Title: RSE1 – Pre-mRNA-splicing factor RSE1, Saccharomyces cerevisiae

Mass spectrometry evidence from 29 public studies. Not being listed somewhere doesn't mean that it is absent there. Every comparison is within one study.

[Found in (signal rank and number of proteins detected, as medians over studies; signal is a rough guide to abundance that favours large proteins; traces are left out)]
- meiotic cells — #1200 of 2600 (1 study)
- cultured cells — #2000 of 3800 (23 studies, middle half 1700 to 2300)

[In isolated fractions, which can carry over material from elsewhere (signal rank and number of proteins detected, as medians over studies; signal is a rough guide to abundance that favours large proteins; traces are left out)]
- cultured cells, 78,000 g pellet — #470 of 2800 (1 study)
- cultured cells, 24,000 g pellet — #540 of 3400 (1 study)
- cultured cells, 12,000 g pellet — #660 of 3600 (1 study)
- cultured cells, cytosol — #750 of 2600 (1 study)
- cultured cells, 6,000 g pellet — #1000 of 4000 (1 study)
- cultured cells, 1,000 g pellet — #1100 of 3900 (1 study)
- cultured cells, chromatin — #1100 of 4000 (1 study)

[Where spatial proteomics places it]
- nucleus — yeast cells

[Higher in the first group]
- Saccharomyces cerevisiae cultures (total lysate); 42 °C for 30 min vs 25 °C: quantified only in 42 °C (n=3)
- whole-cell homogenate of Saccharomyces cerevisiae (strain SSY122) cells grown in SCD medium; 8 mM DTT (2 h) vs untreated: 2.6-fold (n=3)
- whole-cell homogenate of Saccharomyces cerevisiae (strain SSY122) cells grown in SCD medium; 2 ug/ml tunicamycin (3 h) vs untreated: 1.6-fold (n=3)

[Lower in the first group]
- clarified lysate of Saccharomyces cerevisiae BY4742 cells from log-phase culture; desiccated and rehydrated soluble fraction vs total lysate: 1.6-fold (n=3)

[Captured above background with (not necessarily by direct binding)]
- anti-HA pull-downs from Saccharomyces cerevisiae cell lysates; HA-PUB1 WT pull-down vs background control pull-down: 5-fold (n=5)
- TAP pull-downs from Saccharomyces cerevisiae BY4741 cells grown in YPD; Prp43-TAP pull-down vs untagged control pull-down: 3.1-fold (n=4)
- anti-FLAG pull-downs from Saccharomyces cerevisiae cells; FLAG-tagged Jlp2 pull-down vs HA-tagged Jlp2 control: 4.8-fold (n=4)